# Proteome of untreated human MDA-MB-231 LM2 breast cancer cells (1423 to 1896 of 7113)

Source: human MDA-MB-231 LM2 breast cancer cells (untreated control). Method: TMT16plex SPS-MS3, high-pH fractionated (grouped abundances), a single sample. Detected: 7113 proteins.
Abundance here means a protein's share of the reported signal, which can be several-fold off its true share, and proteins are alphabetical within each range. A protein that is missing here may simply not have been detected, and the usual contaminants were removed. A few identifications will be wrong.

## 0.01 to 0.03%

| Gene | Protein |
| --- | --- |
| A0A384MTS3 | Epididymis secretory sperm binding protein |
| A0A384N6G7 | Epididymis secretory sperm binding protein |
| A0A384P5U2 | Epididymis secretory sperm binding protein |
| AACS | Acetoacetyl-CoA synthetase |
| AARSD1 | Alanyl-tRNA editing protein Aarsd1 |
| AATF | Protein AATF |
| ACOT7 | Cytosolic acyl coenzyme A thioester hydrolase |
| ACOX1 | Acyl-coenzyme A oxidase |
| ACTR1B | Beta-centractin |
| ADAM10 | Disintegrin and metalloproteinase domain-containing protein 10 |
| ADD1 | Alpha-adducin |
| ADGRE5 | Adhesion G protein-coupled receptor E5 |
| ADGRG1 | Adhesion G-protein coupled receptor G1 |
| AFAP1 | Actin filament-associated protein 1 |
| AGRN | Agrin |
| AKAP8L | A-kinase anchor protein 8-like |
| AKR1B1 | Aldo-keto reductase family 1 member B1 |
| ALDH18A1 | Delta-1-pyrroline-5-carboxylate synthase |
| ANAPC7 | Anaphase-promoting complex subunit 7 |
| AP2M1 | AP-2 complex subunit mu |
| APEX1 | DNA-(apurinic or apyrimidinic site) lyase |
| APIP | Methylthioribulose-1-phosphate dehydratase |
| APMAP | Adipocyte plasma membrane-associated protein |
| APP | Amyloid beta A4 protein isoform a |
| APPL2 | DCC-interacting protein 13-beta |
| ARF1 | ADP-ribosylation factor 1, isoform CRA_a |
| ARFGAP1 | ADP-ribosylation factor GTPase-activating protein 1 |
| ARHGAP21 | Rho GTPase-activating protein 21 |
| ARIH1 | E3 ubiquitin-protein ligase ARIH1 |
| ARMC6 | Armadillo repeat-containing protein 6 |
| ARMH3 | Armadillo-like helical domain-containing protein 3 |
| ARPC1B | Actin-related protein 2/3 complex subunit |
| ASAP1 | Arf-GAP with SH3 domain, ANK repeat and PH domain-containing protein 1 |
| ASPH | Aspartyl/asparaginyl beta-hydroxylase |
| ASS1 | Argininosuccinate synthase |
| ATF7IP | Activating transcription factor 7 interacting protein, isoform CRA_a |
| ATG16L1 | ATG16L1 protein |
| ATG7 | Ubiquitin-like modifier-activating enzyme ATG7 |
| ATP5C1 | ATP synthase subunit gamma |
| ATP6V0A2 | V-type proton ATPase 116 kDa subunit a 2 |
| ATP6V1A | V-type proton ATPase catalytic subunit A |
| ATP6V1B2 | Testicular secretory protein Li 65 |
| ATR | Serine/threonine-protein kinase ATR |
| B7Z2P6 | cDNA FLJ55296, highly similar to Homo sapiens WD repeat domain 42A (WDR42A), mRNA |
| BASP1 | Brain acid soluble protein 1 |
| BCAR1 | Breast cancer anti-estrogen resistance 1, isoform CRA_a |
| BCAS2 | Breast carcinoma amplified sequence 2 |
| BCAT1 | Branched-chain-amino-acid aminotransferase |
| BLMH | Bleomycin hydrolase |
| BMS1 | Ribosome biogenesis protein BMS1 homolog |
| BRAT1 | Integrator complex assembly factor BRAT1 |
| BRD8 | Bromodomain-containing protein 8 |
| BRIX1 | Ribosome biogenesis protein BRX1 homolog |
| BROX | BRO1 domain-containing protein BROX |
| C16orf62 | VPS35 endosomal protein sorting factor-like |
| C1QBP | Complement component 1 Q subcomponent-binding protein, mitochondrial |
| C2CD5 | KIAA0528 protein |
| CA2 | Epididymis luminal protein 76 |
| CAB39 | Calcium-binding protein 39 |
| CACYBP | Calcyclin-binding protein |
| CALD1 | Caldesmon |
| CAP2 | Adenylyl cyclase-associated protein 2 |
| CAPG | cDNA, FLJ94534, highly similar to Homo sapiens capping protein (actin filament), gelsolin-like(CAPG), mRNA |
| CBR1 | Carbonyl reductase [NADPH] 1 |
| CBX1 | Chromobox protein homolog 1 |
| CBX5 | CBX5 protein |
| CC2D1A | Coiled-coil and C2 domain-containing protein 1A |
| CCDC132 | CCDC132 protein |
| CDC27 | Cell division cycle 27, isoform CRA_c |
| CDCP1 | CUB domain containing protein 1, isoform CRA_a |
| CDK5RAP2 | CDK5 regulatory subunit-associated protein 2 |
| CDKN2AIP | CDKN2A-interacting protein |
| CEP55 | Centrosomal protein of 55 kDa |
| CERT1 | Ceramide transfer protein |
| CGAS | Cyclic GMP-AMP synthase |
| CHAF1B | Chromatin assembly factor 1 subunit B |
| CHMP4B | Charged multivesicular body protein 4b |
| CHMP7 | Charged multivesicular body protein 7 |
| CIAO1 | Probable cytosolic iron-sulfur protein assembly protein CIAO1 |
| CIAPIN1 | Anamorsin |
| CKB | Creatine kinase brain isoform 1 |
| CLASP1 | CLIP-associating protein 1 |
| CLGN | Calmegin |
| CLPB | Mitochondrial disaggregase |
| CMAS | N-acylneuraminate cytidylyltransferase |
| CMBL | Carboxymethylenebutenolidase homolog |
| CMSS1 | HCG2023567, isoform CRA_a |
| CNP | 2',3'-cyclic-nucleotide 3'-phosphodiesterase |
| COG1 | COG1 protein |
| COG3 | Conserved oligomeric Golgi complex subunit 3 |
| COPE | Coatomer subunit epsilon |
| COPG2 | Coatomer subunit gamma-2 |
| CORO1B | Coronin |
| CPNE1 | Copine-1 |
| CPSF1 | Cleavage and polyadenylation specificity factor subunit 1 |
| CRK | V-crk sarcoma virus CT10 oncogene-like protein isoform 1 |
| CRKL | Crk-like protein |
| CSNK2A2 | Casein kinase II subunit alpha' |
| CWF19L1 | CWF19-like protein 1 |
| CYRIB | CYFIP-related Rac1 interactor B |
| DCPS | Decapping enzyme, scavenger |
| DCTD | Deoxycytidylate deaminase |
| DCTN4 | Dynactin 4 isoform 1 |
| DCUN1D1 | DCN1-like protein 1 |
| DDX10 | Probable ATP-dependent RNA helicase DDX10 |
| DDX41 | Probable ATP-dependent RNA helicase DDX41 |
| DDX47 | HCG27698, isoform CRA_a |
| DECR1 | 2,4-dienoyl-CoA reductase [(3E)-enoyl-CoA-producing], mitochondrial |
| DERA | Deoxyribose-phosphate aldolase |
| DFNA5 | Deafness, autosomal dominant 5, isoform CRA_a |
| DHPS | Deoxyhypusine synthase, isoform CRA_b |
| DIP2B | Disco-interacting protein 2 homolog B |
| DNAJB11 | DnaJ homolog subfamily B member 11 |
| DNAJB6 | DnaJ homolog subfamily B member 6 |
| DNAJC8 | DnaJ homolog subfamily C member 8 |
| DOCK9 | Dedicator of cytokinesis protein 9 |
| DSG2 | Desmoglein-2 |
| DTYMK | DTYMK protein |
| DUSP12 | Dual specificity protein phosphatase 12 |
| DYNC1I2 | Cytoplasmic dynein 1 intermediate chain 2 |
| ECHS1 | Enoyl Coenzyme A hydratase, short chain, 1, mitochondrial |
| EEF1E1 | Eukaryotic translation elongation factor 1 epsilon-1 |
| EGLN1 | Hypoxia-inducible factor prolyl hydroxylase 2 |
| EIF2B3 | Translation initiation factor eIF2B subunit gamma |
| EIF2D | Eukaryotic translation initiation factor 2D |
| ELMSAN1 | ELM2 and SANT domain-containing protein 1 |
| EP300 | Histone acetyltransferase p300 |
| EPS8 | Epidermal growth factor receptor kinase substrate 8 |
| ERLIN1 | Erlin-1 |
| ESF1 | ESF1 homolog |
| ETFA | Electron-transfer-flavoprotein alpha polypeptide isoform 1 |
| EWSR1 | RNA-binding protein EWS |
| EXOC2 | Exocyst complex component 2 |
| EXOC5 | Exocyst complex component 5 |
| EXOSC2 | Exosome complex component RRP4 |
| FAF1 | FAS-associated factor 1 |
| FAM114A2 | Protein FAM114A2 |
| FAM3C | Protein FAM3C |
| FAM65A | Rho family-interacting cell polarization regulator 1 |
| FAM91A1 | Protein FAM91A1 |
| FER | Tyrosine-protein kinase Fer |
| FKBP3 | Peptidyl-prolyl cis-trans isomerase FKBP3 |
| FMNL1 | Formin-like protein 1 |
| FMR1 | Fragile X messenger ribonucleoprotein 1 |
| FN1 | Fibronectin 1, isoform CRA_n |
| FNBP1L | Formin-binding protein 1-like |
| FNDC3B | Fibronectin type III domain-containing protein 3B |
| FOXK1 | Forkhead box protein K1 |
| FUBP1 | cDNA FLJ61021, highly similar to Far upstream element-binding protein 1 |
| FUBP3 | HCG31253, isoform CRA_a |
| FXR2 | RNA-binding protein FXR2 |
| G3BP2 | Ras-GTPase activating protein SH3 domain-binding protein 2, isoform CRA_a |
| GAK | Cyclin-G-associated kinase |
| GLUD1 | Epididymis secretory sperm binding protein |
| GLYR1 | Cytokine-like nuclear factor n-pac, isoform CRA_c |
| GMPR2 | GMP reductase |
| GNL2 | Nucleolar GTP-binding protein 2 |
| GNL3L | Guanine nucleotide-binding protein-like 3-like protein |
| GNS | N-acetylglucosamine-6-sulfatase |
| GOLGA2 | Golgin subfamily A member 2 |
| GOLGA5 | cDNA FLJ76981, highly similar to Homo sapiens golgi autoantigen, golgin subfamily a, 5 (GOLGA5), mRNA |
| GOT2 | Aspartate aminotransferase |
| GPHN | Gephyrin |
| GPX4 | Glutathione peroxidase |
| GRHPR | Glyoxylate reductase/hydroxypyruvate reductase |
| GRPEL1 | GrpE protein homolog 1, mitochondrial |
| GRSF1 | cDNA FLJ55466, highly similar to G-rich sequence factor 1 |
| GSN | Gelsolin |
| GSR | Glutathione reductase |
| GSTM1 | Glutathione S-transferase Mu 1 |
| GSTM3 | Glutathione S-transferase Mu 3 |
| H6PD | GDH/6PGL endoplasmic bifunctional protein |
| HAUS4 | HAUS augmin-like complex subunit 4 |
| hCG_18987 | Epididymis secretory sperm binding protein |
| HDAC1 | Histone deacetylase |
| HEATR6 | HEAT repeat-containing protein 6 |
| HECTD3 | E3 ubiquitin-protein ligase HECTD3 |
| HELLS | Lymphoid-specific helicase |
| HEXB | Beta-hexosaminidase subunit beta |
| HMGA1 | High mobility group protein HMG-I/HMG-Y |
| HMGB2 | High-mobility group box 2 |
| HMGCS1 | 3-hydroxy-3-methylglutaryl coenzyme A synthase |
| HNRNPA3 | Heterogeneous nuclear ribonucleoprotein A3 |
| HP1BP3 | Heterochromatin protein 1-binding protein 3 |
| HPF1 | Histone PARylation factor 1 |
| HSDL2 | Hydroxysteroid dehydrogenase-like protein 2 |
| HSPB1 | Heat shock protein beta-1 |
| HTT | Huntingtin |
| IARS2 | cDNA FLJ75180, highly similar to Homo sapiens mitochondrial isoleucine tRNA synthetase, mRNA |
| IDI1 | Isopentenyl-diphosphate Delta-isomerase 1 |
| IFIT1 | Antiviral innate immune response effector IFIT1 |
| IFIT3 | Interferon-induced protein with tetratricopeptide repeats 3, isoform CRA_a |
| IFIT5 | Interferon-induced protein with tetratricopeptide repeats 5 |
| IKBKB | Inhibitor of nuclear factor kappa-B kinase subunit beta |
| IL18 | Interleukin-18 |
| ILVBL | 2-hydroxyacyl-CoA lyase 2 |
| INPP1 | INPP1 protein |
| INTS3 | Integrator complex subunit 3 |
| INTS4 | Integrator complex subunit 4 |
| IQSEC2 | IQ motif and SEC7 domain-containing protein 2 |
| IRF2BPL | Probable E3 ubiquitin-protein ligase IRF2BPL |
| IRS1 | Insulin receptor substrate 1 |
| ITGA1 | Integrin alpha-1 |
| ITPA | Nucleotide diphosphatase |
| ITPR1 | Inositol 1,4,5-trisphosphate receptor type 1 |
| ITPRID2 | Protein ITPRID2 |
| JAK1 | Tyrosine-protein kinase |
| KIF21A | Kinesin-like protein KIF21A |
| KLC2 | Kinesin light chain 2 |
| KNL1 | Outer kinetochore KNL1 complex subunit KNL1 |
| KPNA6 | Importin subunit alpha-7 |
| KRR1 | KRR1 small subunit processome component homolog |
| L1CAM | Neural cell adhesion molecule L1 |
| LACTB | Serine beta-lactamase-like protein LACTB, mitochondrial |
| LAMB2 | Laminin, beta 2 (Laminin S), isoform CRA_a |
| LARP4 | La-related protein 4 |
| LARP4B | La-related protein 4B |
| LARP7 | La-related protein 7 |
| LAS1L | Ribosomal biogenesis protein LAS1L |
| LETM1 | Mitochondrial proton/calcium exchanger protein |
| LGALS3BP | Galectin-3-binding protein |
| LNPK | Endoplasmic reticulum junction formation protein lunapark |
| LRP5 | Low-density lipoprotein receptor-related protein 5 |
| LRRC47 | Leucine-rich repeat-containing protein 47 |
| LSG1 | Large subunit GTPase 1 homolog |
| LYAR | Cell growth-regulating nucleolar protein |
| MACROH2A1 | Core histone macro-H2A.1 |
| MAGI1 | Membrane-associated guanylate kinase, WW and PDZ domain-containing protein 1 |
| MAP2K3 | MAP2K3 protein |
| MARCKSL1 | MARCKS-related protein |
| MAT2B | Methionine adenosyltransferase 2 subunit beta |
| MBNL1 | Muscleblind-like protein 1 |
| MCAM | Cell surface glycoprotein MUC18 |
| MCM3AP | Germinal-center associated nuclear protein |
| METAP1 | Methionine aminopeptidase 1 |
| METTL13 |  |
| MIA2 | Melanoma inhibitory activity protein 2 |
| MICAL2 | [F-actin]-monooxygenase MICAL2 |
| MINPP1 | cDNA, FLJ93389, highly similar to Homo sapiens multiple inositol polyphosphate histidine phosphatase, 1 (MINPP1), mRNA |
| MLEC | Malectin |
| MLKL | Mixed lineage kinase domain-like protein |
| MLLT4 | Afadin |
| MMP14 | Matrix metalloproteinase 14 (Membrane-inserted) |
| MPHOSPH10 | U3 small nucleolar ribonucleoprotein protein MPP10 |
| MST4 | Serine/threonine-protein kinase 26 |
| MVK | Mevalonate kinase |
| MYL6 | Myosin light polypeptide 6 |
| NAA35 | cDNA FLJ77588, highly similar to Homo sapiens MAK10 homolog, amino-acid N-acetyltransferase subunit, (S. cerevisiae) (MAK10), mRNA |
| NAA50 | N-alpha-acetyltransferase 50 |
| NAPG | Gamma-soluble NSF attachment protein |
| NAV1 | Neuron navigator 1 |
| NBN | Nibrin |
| NCDN | Neurochondrin |
| NCOR2 | Nuclear receptor corepressor 2 |
| NEMF | Ribosome quality control complex subunit NEMF |
| NFKB1 | Nuclear factor of kappa light polypeptide gene enhancer in B-cells 1 (P105), isoform CRA_b |
| NHERF2 | Na(+)/H(+) exchange regulatory cofactor NHE-RF2 |
| NISCH | Nischarin |
| NME7 | Nucleoside diphosphate kinase homolog 7 |
| NOC3L | Nucleolar complex protein 3 homolog |
| NOL11 | Nucleolar protein 11 |
| NOTCH2 | Neurogenic locus notch homolog protein 2 |
| NSD2 | Histone-lysine N-methyltransferase NSD2 |
| NT5DC1 | 5'-nucleotidase domain-containing protein 1 |
| NUDT9 | Putative nudix hydrolyase |
| NUMB | Protein numb homolog |
| NUP210 | Nuclear pore membrane glycoprotein 210 |
| OAT | Ornithine aminotransferase, mitochondrial |
| OGDH | 2-oxoglutarate dehydrogenase complex component E1 |
| OGFOD1 | Prolyl 3-hydroxylase OGFOD1 |
| OGFR | Opioid growth factor receptor |
| ORC3 | Origin recognition complex subunit 3 |
| OTUD4 | OTU domain-containing protein 4 |
| P4HA2 | p4HA2 protein |
| PAK4 | Non-specific serine/threonine protein kinase |
| PALLD | Palladin |
| PALS2 | Protein PALS2 |
| PARD3 | Partitioning defective 3 homolog |
| PARG | Poly (ADP-ribose) glycohydrolase |
| PARN | Poly(A)-specific ribonuclease PARN |
| PBDC1 | Protein PBDC1 |
| PCYOX1 | cDNA FLJ51671, highly similar to Prenylcysteine oxidase |
| PDE12 | 2',5'-phosphodiesterase 12 |
| PDLIM1 | Epididymis secretory protein Li 112 |
| PDLIM7 | PDZ and LIM domain protein 7 |
| PDXK | Pyridoxal kinase |
| PELP1 | Proline-, glutamic acid- and leucine-rich protein 1 |
| PFDN2 | Prefoldin subunit 2 |
| PFDN5 | Prefoldin subunit 5 |
| PGLS | 6-phosphogluconolactonase |
| PHC2 | cDNA FLJ56430, highly similar to Polyhomeotic-like protein 2 |
| PIK3R2 | Phosphatidylinositol 3-kinase regulatory subunit beta |
| PIN1 | Peptidyl-prolyl cis-trans isomerase NIMA-interacting 1 |
| PIP4K2A | Phosphatidylinositol 5-phosphate 4-kinase type-2 alpha |
| PITPNA | PITPNA protein |
| PML | Protein PML |
| PMM2 | Phosphomannomutase 2 |
| PNPLA6 | Neuropathy target esterase |
| POLE | DNA polymerase epsilon catalytic subunit A |
| PPA2 | Inorganic pyrophosphatase 2, mitochondrial |
| PPAT | Amidophosphoribosyltransferase |
| PPIL4 | Peptidyl-prolyl cis-trans isomerase-like 4 |
| PPP1R7 | Protein phosphatase 1, regulatory subunit 7, isoform CRA_b |
| PPP1R9B | Neurabin-2 |
| PPP2R1B | Serine/threonine-protein phosphatase 2A 65 kDa regulatory subunit A beta isoform |
| PPP2R5D | Serine/threonine-protein phosphatase 2A 56 kDa regulatory subunit delta isoform |
| PPP5C | Serine/threonine-protein phosphatase |
| PPWD1 | Peptidylprolyl isomerase domain and WD repeat-containing protein 1 |
| PRDX5 | Peroxiredoxin-5, mitochondrial |
| PREPL | Prolyl endopeptidase-like |
| PRIM1 | DNA primase |
| PRKACA | Protein kinase, cAMP-dependent, catalytic, alpha, isoform CRA_c |
| PRPF3 | cDNA, FLJ93335, highly similar to Homo sapiens PRP3 pre-mRNA processing factor 3 homolog (yeast) (PRPF3), mRNA |
| PSMB5 | Proteasome subunit beta type-5 |
| PTCD3 | Small ribosomal subunit protein mS39 |
| PTPA | Serine/threonine-protein phosphatase 2A activator |
| PTPN12 | Tyrosine-protein phosphatase non-receptor type 12 |
| PTPRE | Receptor-type tyrosine-protein phosphatase |
| PTPRJ | Receptor-type tyrosine-protein phosphatase eta |
| PTPRS | Receptor-type tyrosine-protein phosphatase S |
| PURA | Transcriptional activator protein Pur-alpha |
| QNG1 | Queuosine 5'-phosphate N-glycosylase/hydrolase |
| QSOX2 | Sulfhydryl oxidase 2 |
| RAB18 | Ras-related protein Rab-18 |
| RAB1A | H.sapiens ras-related Hrab1A protein |
| RAB21 | RAB21, member RAS oncogene family, isoform CRA_a |
| RAB7A | Ras-related protein Rab-7a |
| RAB8A | Ras-related protein Rab-8A |
| RABEP1 | Rab GTPase-binding effector protein 1 |
| RABGGTA | RABGGTA protein |
| RACGAP1 | Rac GTPase activating protein 1, isoform CRA_a |
| RAD23A | UV excision repair protein RAD23 homolog A |
| RAE1 | mRNA export factor RAE1 |
| RAF1 | V-raf-1 murine leukemia viral oncogene homolog 1 |
| RANBP1 | RAN binding protein 1, isoform CRA_g |
| RASA1 | cDNA FLJ59756, highly similar to Ras GTPase-activating protein 1 |
| RBBP5 | cDNA FLJ59722, highly similar to Retinoblastoma-binding protein 5 |
| RBBP6 | E3 ubiquitin-protein ligase RBBP6 |
| RBM10 | Uncharacterized protein DKFZp686E2459 |
| RCOR1 | REST corepressor 1 |
| RFC2 | Replication factor C subunit 2 |
| RFC3 | Replication factor C (Activator 1) 3, 38kDa, isoform CRA_a |
| RFC4 | Replication factor C subunit 4 |
| RFC5 | RFC5 protein |
| RIOK2 | Serine/threonine-protein kinase RIO2 |
| RNF20 | E3 ubiquitin-protein ligase BRE1A |
| RNF214 | RING finger protein 214 |
| RPL10 | Large ribosomal subunit protein uL16 |
| RPL24 | Epididymis secretory protein Li 310 |
| RPL34 | Ribosomal protein L34, isoform CRA_a |
| RPL36 | Large ribosomal subunit protein eL36 |
| RPRD1B | Regulation of nuclear pre-mRNA domain-containing protein 1B |
| RPS5 | 40S ribosomal protein S5 |
| RPTOR | Regulatory-associated protein of mTOR |
| RSL1D1 | Ribosomal L1 domain-containing protein 1 |
| RTFDC1 | Replication termination factor 2 |
| RUFY1 | RUN and FYVE domain-containing protein 1 |
| RUFY2 | RUN and FYVE domain-containing protein 2 |
| S100A10 | Protein S100-A10 |
| SAAL1 | cDNA FLJ41463 fis, clone BRSTN2017237 |
| SACS | Sacsin |
| SBNO1 | Protein strawberry notch homolog 1 |
| SCAF4 | Splicing factor, arginine/serine-rich 15 |
| SCRN1 | Secernin 1 |
| SCYL1 | N-terminal kinase-like protein |
| SDCBP | Syndecan binding protein (Syntenin), isoform CRA_a |
| SDF4 | Stromal cell derived factor 4, isoform CRA_c |
| SDHA | Succinate dehydrogenase [ubiquinone] flavoprotein subunit, mitochondrial |
| SEC61A1 | Protein transport protein Sec61 subunit alpha isoform 1 |
| SEPT7 | Septin 7 |
| SERPINE2 | cDNA FLJ51896, highly similar to Glia-derived nexin |
| SETD2 | Histone-lysine N-methyltransferase SETD2 |
| SF3B4 | Splicing factor 3B subunit 4 |
| SH3GLB2 | Endophilin-B2 |
| SHTN1 | Shootin-1 |
| SIPA1L3 | Signal-induced proliferation-associated 1-like protein 3 |
| SKIC8 | Superkiller complex protein 8 |
| SLC16A3 | Monocarboxylate transporter 4 |
| SLC25A5 | ADP/ATP translocase 2 |
| SLC30A1 | Proton-coupled zinc antiporter SLC30A1 |
| SLU7 | Pre-mRNA-splicing factor SLU7 |
| SMARCD2 | SWI/SNF-related matrix-associated actin-dependent regulator of chromatin subfamily D member 2 |
| SMARCE1 | SWI/SNF-related matrix-associated actin-dependent regulator of chromatin subfamily E member 1 |
| SMC5 | Structural maintenance of chromosomes protein 5 |
| SMG1 | Serine/threonine-protein kinase SMG1 |
| SMG8 | Nonsense-mediated mRNA decay factor SMG8 |
| SMURF2 | E3 ubiquitin-protein ligase SMURF2 |
| SNRNP40 |  |
| SNRPA | U1 small nuclear ribonucleoprotein A |
| SNX17 | cDNA FLJ56223, highly similar to Sorting nexin-17 |
| SNX8 | cDNA, FLJ96764, highly similar to Homo sapiens sorting nexin 8 (SNX8), mRNA |
| SNX9 | Sorting nexin-9 |
| SP100 | Nuclear autoantigen Sp-100 |
| SPDL1 | Protein Spindly |
| SPECC1L | CYTSA protein |
| SRA1 | Steroid receptor RNA activator 1, isoform CRA_a |
| SRI | Sorcin |
| SRP9 | Signal recognition particle 9 kDa protein |
| STAG1 | Cohesin subunit SA-1 |
| STRN3 | Striatin-3 |
| STT3A | Dolichyl-diphosphooligosaccharide--protein glycosyltransferase subunit STT3A |
| STT3B | Dolichyl-diphosphooligosaccharide--protein glycosyltransferase subunit STT3B |
| STX7 | Syntaxin-7 |
| STXBP3 | Syntaxin-binding protein 3 |
| SYNE3 | Nesprin-3 |
| TACC1 | Transforming acidic coiled-coil-containing protein 1 |
| TBC1D13 | TBC1 domain family member 13 |
| TBC1D5 | TBC1 domain family, member 5, isoform CRA_b |
| TBCEL | Tubulin-specific chaperone cofactor E-like protein |
| TELO2 | Telomere length regulation protein TEL2 homolog |
| TFG | Protein TFG |
| TGFBR2 | TGF-beta receptor type-2 |
| TGOLN2 | Trans-Golgi network integral membrane protein 2 |
| THBS1 | Thrombospondin-1 |
| THOC1 | THO complex subunit 1 |
| THOC3 | THO complex subunit 3 |
| THOC5 | THO complex subunit 5 |
| THUMPD1 | THUMP domain-containing protein 1 |
| TIMM44 | Mitochondrial import inner membrane translocase subunit TIM44 |
| TLE3 | Transducin-like enhancer protein 3 |
| TLN2 | Talin-2 |
| TM9SF2 | Transmembrane 9 superfamily member |
| TMED2 | cDNA FLJ52153, highly similar to Transmembrane emp24 domain-containing protein 2 |
| TMEM43 | Transmembrane protein 43 isoform 1 |
| TMTC3 | cDNA FLJ52097, weakly similar to Homo sapiens transmembrane and tetratricopeptide repeat containing 1 (TMTC1), mRNA |
| TOMM34 | Mitochondrial import receptor subunit TOM34 |
| TPM4 | Tropomyosin alpha-4 chain |
| TRAP1 | Heat shock protein 75 kDa, mitochondrial |
| TRAPPC4 | Trafficking protein particle complex subunit 4 |
| TRIOBP | TRIO and F-actin-binding protein |
| TRIP6 | Thyroid receptor-interacting protein 6 |
| TSC1 | Hamartin |
| TSG101 | Tumor susceptibility gene 101 protein |
| TSN | Translin |
| TTI1 | TELO2-interacting protein 1 homolog |
| TUBB6 | Tubulin beta-6 chain |
| UAP1L1 | UDP-N-acetylhexosamine pyrophosphorylase-like protein 1 |
| UBE3A | Ubiquitin-protein ligase E3A |
| UBE4A | cDNA FLJ61095, highly similar to Ubiquitin conjugation factor E4 A |
| UCHL5 | Ubiquitin carboxyl-terminal hydrolase |
| UFD1 | Ubiquitin recognition factor in ER-associated degradation protein 1 |
| URB2 | Unhealthy ribosome biogenesis protein 2 homolog |
| USP10 | Ubiquitin carboxyl-terminal hydrolase 10 |
| USP11 | USP11 protein |
| USP25 | Ubiquitin carboxyl-terminal hydrolase 25 |
| USP32 | Ubiquitin carboxyl-terminal hydrolase 32 |
| USP34 | Ubiquitin carboxyl-terminal hydrolase 34 |
| USP8 | cDNA FLJ76940, highly similar to Homo sapiens ubiquitin specific peptidase 8 (USP8), mRNA |
| VAPA | Epididymis secretory sperm binding protein |
| VASP | Vasodilator-stimulated phosphoprotein isoform 2 |
| VBP1 | Prefoldin subunit 3 |
| VIRMA | Protein virilizer homolog |
| VPS13A | Intermembrane lipid transfer protein VPS13A |
| VPS29 | Vacuolar protein sorting-associated protein 29 |
| VPS33B | Vacuolar protein sorting 33-like protein B isoform 1 |
| VPS4A | Vacuolar protein sorting 4A (Yeast), isoform CRA_c |
| VPS53 | Vacuolar protein sorting-associated protein 53 homolog |
| WDR26 | WD repeat-containing protein 26 |
| WDR33 | pre-mRNA 3' end processing protein WDR33 |
| WDR43 | WD repeat-containing protein 43 |
| WDR6 | WD repeat-containing protein 6 |
| WDR62 | WD repeat-containing protein 62 |
| WDR75 | WD repeat-containing protein 75 |
| WDR82 | WD repeat-containing protein 82 |
| WTAP | Pre-mRNA-splicing regulator WTAP |
| XRCC4 | X-ray repair complementing defective repair in Chinese hamster cells 4, isoform CRA_b |
| YAP1 | Yes-associated protein 1, 65kDa, isoform CRA_b |
| YBX3 | Y-box-binding protein 3 |
| YTHDF3 | YTH domain-containing family protein 3 |
| YY1 | Transcriptional repressor protein YY1 |
| ZC3H7A | Zinc finger CCCH domain-containing protein 7A |
| ZMPSTE24 | CAAX prenyl protease 1 homolog |
| ZNF148 | cDNA, FLJ94931, highly similar to Homo sapiens zinc finger protein 148 (pHZ-52) (ZNF148), mRNA |
| ZNFX1 | Zinc finger, NFX1-type containing 1, isoform CRA_b |